== Ufm1, Ubiquitin-fold modifier 1, Rattus norvegicus ==

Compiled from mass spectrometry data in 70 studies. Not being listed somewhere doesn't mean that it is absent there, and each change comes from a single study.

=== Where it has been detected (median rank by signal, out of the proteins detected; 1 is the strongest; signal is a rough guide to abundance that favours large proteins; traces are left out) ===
prostate  no. 350 of 3900 (1 study)
submandibular gland  no. 440 of 4700 (1 study)
NR8383 cells  no. 600 of 6000 (1 study)
cultured neuronal cells  no. 830 of 6300 (1 study)
cerebellar white matter  no. 730 of 4900 (1 study)
PC12 cells  no. 650 of 3600 (3 studies, 230 to 1500)
lung  no. 850 of 5100 (3 studies, 390 to 1500)
cerebellum molecular layer  no. 870 of 5100 (1 study)
left atrium  no. 1000 of 5600 (1 study)
right atrium  no. 1100 of 5700 (1 study)
skeletal muscle  no. 870 of 3400 (1 study)
INS-1 832/13 cells  no. 900 of 3200 (1 study)
INS-1E cells  no. 1300 of 6300 (2 studies, 1000 to 1600)
liver  no. 950 of 3300 (13 studies, middle half 870 to 1200)
kidney tubules  no. 1300 of 5900 (1 study)
kidney  no. 1100 of 4000 (6 studies, 780 to 1400)
heart  no. 1200 of 4200 (7 studies, 880 to 2000)
bone marrow mesenchymal stromal cells  no. 1600 of 7300 (1 study)
RCS cells  no. 1100 of 3400 (1 study)
glomerulus  no. 1500 of 6200 (1 study)
left ventricle  no. 1500 of 5400 (1 study)
muscle  no. 800 of 1400 (1 study)
primary hepatocytes  no. 980 of 2200 (1 study)
cortical neurons  no. 1300 of 3300 (2 studies, 850 to 1700)
spleen  no. 1100 of 2600 (1 study)
atrial cardiomyocytes  no. 1500 of 4400 (1 study)
astrocytes  no. 1400 of 3700 (1 study)
right ventricle  no. 1800 of 5300 (1 study)
heart left ventricle  no. 1400 of 3300 (3 studies, 1400 to 2000)
testis  no. 1400 of 3000 (4 studies, 800 to 1800)
hippocampus  no. 1800 of 4600 (8 studies, middle half 1400 to 2500)
cardiac fibroblasts  no. 1400 of 2800 (1 study)
cerebral cortex  no. 1700 of 3900 (1 study)
heart ventricle  no. 1300 of 2100 (1 study)
brain  no. 1600 of 3100 (6 studies, 1100 to 2000)
thymus  no. 1900 of 3800 (1 study)
ovary  no. 1500 of 2400 (1 study)
neocortex  no. 1800 of 3300 (1 study)
lateral septum  no. 2200 of 3800 (1 study)
cardiomyocytes  no. 2400 of 4200 (2 studies, 1200 to 3600)
nucleus accumbens  no. 2900 of 5900 (2 studies, 2000 to 3700)
INS-1 cells  no. 2900 of 5000 (1 study)
neurointermediate lobe of pituitary  no. 3400 of 7000 (1 study)
spinal cord  no. 3000 of 4900 (3 studies, 1900 to 3200)

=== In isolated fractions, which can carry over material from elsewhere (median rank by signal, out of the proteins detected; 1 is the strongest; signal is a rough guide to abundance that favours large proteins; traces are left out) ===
INS-1E cells, cytoplasm  no. 620 of 6800 (1 study)
liver, microsomes  no. 1300 of 5400 (1 study)
INS-1E cells, membranes  no. 1800 of 9300 (1 study)
INS-1E cells, nucleus  no. 2100 of 9300 (1 study)

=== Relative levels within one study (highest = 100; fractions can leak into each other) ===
liver 100, kidney 60, spleen 50, brain 41, down to heart 19
fractions of INS-1E cells: cytoplasm 100, whole 26, nucleus 20, membranes 20

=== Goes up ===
angiotumoroid (tumor cells plus microvascular fragments) vs microvascular fragment spheroid, in angiotumoroids of primary rat breast tumor cells co-cultured with adipose-derived microvascular fragments in low-attachment culture vs spheroids of rat adipose-derived microvascular fragments grown in low-attachment culture: 1.7x (n=4)

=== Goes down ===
Tbx18 transduction vs GFP transduction, in neonatal rat ventricular myocytes in culture: 1.3x (n=5)

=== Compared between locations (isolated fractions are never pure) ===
brain vs liver, in Rattus norvegicus: 2.1x lower (n=3)
defect callus with scaffold vs contralateral bone, diabetic rats, 21 days, in femoral bone tissue of rats: 1.8x higher (n=4)
cytoplasm vs total lysate, in Rattus norvegicus INS-1E cells: 2.9x higher (n=3)
membrane fraction vs total lysate, in Rattus norvegicus INS-1E cells: 1.6x lower (n=3)
kidney vs lung, in Rattus norvegicus: 2x higher (n=8, technical repeats)
kidney vs liver, in Rattus norvegicus: 1.7x lower (n=3)
liver vs brain, in Rattus norvegicus: 2.3x higher (n=8, technical repeats)
skeletal muscle vs liver, both fresh frozen, in Rattus norvegicus: 2.5x lower (n=4)
testis vs liver, both fresh frozen, in Rattus norvegicus: 2x lower (n=4)
testis vs kidney, in Rattus norvegicus: 1.6x lower (n=4)
testis vs liver, in Rattus norvegicus: 2.1x lower (n=3)